# Rattus norvegicus Kinesin family member 7 (Kif7)

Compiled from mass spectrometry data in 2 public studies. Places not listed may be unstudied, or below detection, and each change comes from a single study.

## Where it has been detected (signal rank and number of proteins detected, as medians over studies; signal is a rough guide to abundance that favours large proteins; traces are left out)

* heart primordium  no. 3900 of 7200 (1 study)
* primitive heart tube  no. 4500 of 7100 (1 study)
* INS-1E cells  no. 6300 of 10000 (1 study)

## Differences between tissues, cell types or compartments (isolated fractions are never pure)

* nucleus vs total lysate — Rattus norvegicus INS-1E cells — 2.3x higher (n=3)